== Azoxymethane treatment and lipids of normal-appearing rat colon ==

Rats fed a diet without fish oil were given azoxymethane (AOM), a carcinogen that methylates DNA and causes colon tumours in rodents, or left untreated. Colon tissue that looked normal was then collected, so this comparison concerns the non-tumour mucosa of carcinogen-exposed animals.

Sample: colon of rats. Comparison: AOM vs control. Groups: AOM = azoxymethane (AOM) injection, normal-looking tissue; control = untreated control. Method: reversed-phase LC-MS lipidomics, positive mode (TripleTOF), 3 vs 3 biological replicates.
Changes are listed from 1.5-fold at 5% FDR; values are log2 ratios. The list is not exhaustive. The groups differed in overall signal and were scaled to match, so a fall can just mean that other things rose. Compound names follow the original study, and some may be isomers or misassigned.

Of 264 compounds compared, 1 was higher and 1 lower in “AOM” than in “control”.

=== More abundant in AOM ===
metabolite,log2_fold_change,consistent_replicates
LPC 16:0,+2.5,3/3

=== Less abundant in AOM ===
compound,log2_fold_change,consistent_replicates
TG 53:7,-2.9,3/3

Few lipids pass the test for a difference between AOM-treated and untreated normal colon. LPC 16:0, a lysophosphatidylcholine produced when phospholipase A2 cleaves phosphatidylcholine, is higher after AOM, and TG 53:7 is lower.